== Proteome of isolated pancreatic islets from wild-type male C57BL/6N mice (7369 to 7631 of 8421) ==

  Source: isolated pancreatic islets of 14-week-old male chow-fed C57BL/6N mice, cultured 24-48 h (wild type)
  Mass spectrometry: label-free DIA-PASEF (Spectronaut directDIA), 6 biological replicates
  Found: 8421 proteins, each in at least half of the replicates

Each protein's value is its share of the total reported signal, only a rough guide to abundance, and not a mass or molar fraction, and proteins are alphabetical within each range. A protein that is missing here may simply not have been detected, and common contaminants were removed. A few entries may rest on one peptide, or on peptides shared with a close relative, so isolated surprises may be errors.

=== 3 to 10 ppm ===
Aatk [Q80YE4]; Abcc10 [Q8R4P9]; Abcd4 [O89016]; Acvr2a [P27038]; Adcy6 [Q01341]; Adgrl1 [Q80TR1]; Agfg2 [Q80WC7]; Aldh1a3 [Q9JHW9]; Ambra1 [A2AH22]; Amotl1 [Q9D4H4].
Anapc10 [Q8K2H6]; Ankrd16 [A2AS55]; Anks6 [Q6GQX6]; Aox1 [O54754]; Apba1 [B2RUJ5]; Arhgap26 [Q6ZQ82]; Arl14ep [Q8BIX3]; Armc5 [Q5EBP3]; Armc9 [Q9D2I5]; Atg2a [Q6P4T0].
Atxn1l [P0C7T6]; Bahd1 [Q497V6]; Baiap3 [Q80TT2]; Btbd10 [Q80X66]; Cables2 [Q8K3M5]; Cacnb2 [Q8CC27]; Cav2 [Q9WVC3]; Cblb [Q3TTA7]; Cbln4 [Q8BME9]; Ccdc9b [A3KGF9].
Ccndbp1 [Q3TVC7]; Ccnl1 [Q52KE7]; Cd59a [O55186]; Cdyl [Q9WTK2]; Cenpc [P49452]; Cfap97 [Q6ZPR1]; Clk4 [O35493]; Cln3 [Q61124]; Clock [O08785]; Cntrob [Q8CB62].
Col14a1 [Q80X19]; Cpeb2 [Q812E0]; Crls1 [Q80ZM8]; Csnk1g1 [Q8BTH8]; Ctf1 [Q60753]; Cyp1a1 [P00184]; Cyp1a2 [P00186]; Cyth1 [Q9QX11]; Daam1 [Q8BPM0]; Daglb [Q91WC9].
Dapk1 [Q80YE7]; Dctpp1 [Q9QY93]; Ddhd1 [Q80YA3]; Ddit3 [P35639]; Ddo [Q922Z0]; Dffb [O54788]; Dixdc1 [Q80Y83]; Dnajc17 [Q91WT4]; Dnajc25 [A2ALW5]; Dnajc28 [Q8VCE1].
Dock5 [B2RY04]; Dop1a [Q8BL99]; Dpep1 [P31428]; Dram2 [Q9CR48]; Dync2i1 [Q8C761]; Dync2i2 [Q5U4F6]; Ece2 [B2RQR8]; Edil3 [O35474]; Ephx2 [P34914]; Esrra [O08580].
Evl [P70429]; Fbh1 [Q8K2I9]; Fgfr1op2 [Q9CRA9]; Foxred2 [Q3USW5]; FRRS1 [Q8K385]; Fsaf1 [Q8CIL4]; Fxyd1 [Q9Z239]; Gap43 [P06837]; Gdf2 [Q9WV56]; Gemin2 [Q9CQQ4].
Gfod2 [Q9CYH5]; Gna12 [P27600]; Gpatch2 [Q7TQC7]; Gria3 [Q9Z2W9]; Gstm6 [O35660]; Gtf2a2 [Q80ZM7]; Gucy2c [Q3UWA6]; Hcls1 [P49710]; Heatr6 [Q6P1G0]; Henmt1 [Q8CAE2].
Hirip3 [Q8BLH7]; Hpgds [Q9JHF7]; Hps3 [Q91VB4]; Ica1l [Q3TY65]; Ice1 [E9Q286]; Ighmbp2 [P40694]; Igsf8 [Q8R366]; Iigp1 [Q9QZ85]; Ino80b [Q99PT3]; Inpp5k [Q8C5L6].
Ip6k2 [Q80V72]; Irs2 [P81122]; Itga2b [Q9QUM0]; Itgb4 [A2A863]; Kat2b [Q9JHD1]; Kcnh7 [Q9ER47]; Kcnmb2 [Q9CZM9]; Kctd21 [Q3URF8]; Kdm1b [Q8CIG3]; Kif12 [Q9D2Z8].
Kmt2b [O08550]; Knop1 [Q9Z2Q2]; Lama5 [Q61001]; Lgals9 [O08573]; Lin9 [Q8C735]; Lrp8 [Q924X6]; Lrrc8c [Q8R502]; Mad2l1bp [Q9DCX1]; Map2k5 [Q9WVS7]; Mark3 [Q03141].
Med15 [Q924H2]; Med26 [Q7TN02]; Mfsd6l [Q8R3N2]; Mier1 [Q5UAK0]; Mier3 [Q3UHF3]; Mlxip [Q2VPU4]; Mospd3 [Q8BGG6]; Mpnd [Q3TV65]; Mrm3 [Q5ND52]; Mrpl10 [Q3TBW2].
Mrps18c [Q8R2L5]; Mrps24 [Q9CQV5]; Mrs2 [Q5NCE8]; Msl2 [Q69ZF8]; Mtmr14 [Q8VEL2]; Naa11 [Q3UX61]; Ncam2 [O35136]; Ndrg2 [Q9QYG0]; Nek1 [P51954]; Nek3 [Q9R0A5].
Nfkb1 [P25799]; Nhsl3 [A2A7S8]; Nkap [Q9D0F4]; Nlgn1 [Q99K10]; Nop53 [Q8BK35]; Nphp1 [Q9QY53]; Nrip2 [Q9JHR9]; Nrsn1 [P97799]; Nsrp1 [Q5NCR9]; Nsun6 [Q7TS68].
Ogn [Q62000]; Orc5 [Q9WUV0]; Otud5 [Q3U2S4]; Pard6b [Q9JK83]; Pbx2 [O35984]; Pcsk5 [Q04592]; Pgam2 [O70250]; Phc3 [Q8CHP6]; Phospho2 [Q9D9M5]; Pkia [P63248].
Plcd1 [Q8R3B1]; Plekha7 [Q3UIL6]; Plekho2 [Q8K124]; Plet1 [Q8VEN2]; Pnisr [A2AJT4]; Pno1 [Q9CPS7]; Pof1b [Q8K4L4]; Pola1 [P33609]; Polr1b [P70700]; Polr1d [P97304].
Pomk [Q3TUA9]; Prim1 [P20664]; Primpol [Q6P1E7]; Prmt7 [Q922X9]; Prmt9 [Q3U3W5]; Ptprs [B0V2N1]; Pus3 [Q9JI38]; Pwwp3a [Q6DID5]; Q91WD4 (UPF0415 protein C7orf25 homolog); Q91Z58 (Uncharacterized protein C6orf132 homolog).
Q9D8L0 (Uncharacterized protein C11orf52 homolog); R3hdm4 [Q4VBF2]; Ralgps2 [Q9ERD6]; Rasa2 [P58069]; Rbfa [Q6P3B9]; Rbp7 [Q9EPC5]; Rc3h2 [P0C090]; Rdh13 [Q8CEE7]; Renbp [P82343]; Rexo1 [Q7TT28].
Rpp14 [Q9CQH8]; Rps6kc1 [Q8BLK9]; S100a16 [Q9D708]; Sanbr [Q68FF0]; Sel1l3 [Q80TS8]; Selenow [P63300]; Serpine1 [P22777]; Setd1b [Q8CFT2]; Shank3 [Q4ACU6]; Shisal2b [Q9D1Y9].
Sirt4 [Q8R216]; Slc25a36 [Q922G0]; Slc39a14 [Q75N73]; Slc9a9 [Q8BZ00]; Smad2 [Q62432]; Smarca1 [Q6PGB8]; Smc2 [Q8CG48]; Smpd3 [Q9JJY3]; Smyd4 [Q8BTK5]; Snx24 [Q9CRB0].
Snx29 [Q9D3S3]; Sp2 [Q9D2H6]; Spa17 [Q62252]; Srrd [Q8K2M3]; St3gal4 [Q91Y74]; Sult1c1 [Q80VR3]; Supt7l [Q9CZV5]; Syne3 [Q4FZC9]; Tbc1d25 [A1A5B6]; Tbc1d32 [Q3URV1].
Tcf20 [Q9EPQ8]; Tcp11 [Q01755]; Tdp2 [Q9JJX7]; Tenm3 [Q9WTS6]; Tgfbr1 [Q64729]; Thap11 [Q9JJD0]; Thumpd2 [Q9CZB3]; Tlk2 [O55047]; TMEM229B [Q8BFQ2]; Tnks [Q6PFX9].
Togaram1 [Q6A070]; Traf7 [Q922B6]; Trak1 [Q6PD31]; Trim26 [Q99PN3]; Trim35 [Q8C006]; Trim41 [Q5NCC3]; Ttc3 [O88196]; Tuft1 [O08970]; Tyk2 [Q9R117]; Ubxn2a [Q99KJ0].
Ugcg [O88693]; Ulk1 [O70405]; Unc119 [Q9Z2R6]; Uqcc3 [Q8K2T4]; Usb1 [Q91W78]; Usp11 [Q99K46]; Usp20 [Q8C6M1]; Wdr4 [Q9EP82]; Wfikkn2 [Q7TQN3]; Wsb2 [O54929].
Xkr7 [Q5GH64]; Xpa [Q64267]; Yipf1 [Q91VU1]; Zbtb14 [Q08376]; Zbtb4 [Q5F293]; Zc3h12c [Q5DTV4]; Zdhhc14 [Q8BQQ1]; Zfp13 [P10754]; Zmiz1 [Q6P1E1]; Znf24 [Q91VN1].
Znf609 [Q8BZ47]; Znf629 [Q6A085]; Znf672 [Q99LH4].